Title: PE O-18:2_14:0

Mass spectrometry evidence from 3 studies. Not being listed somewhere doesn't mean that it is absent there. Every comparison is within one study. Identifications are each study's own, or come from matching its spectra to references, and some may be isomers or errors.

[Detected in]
tongue (Homo sapiens): 1 study
bone marrow-derived macrophages (Mus musculus): 1 study

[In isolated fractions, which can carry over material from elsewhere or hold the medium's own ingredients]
skeletal muscle, mitochondria (Mus musculus): 1 study

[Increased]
bone marrow-derived macrophages from mice | LPS plus IFNγ vs untreated | 2.1× (n=4)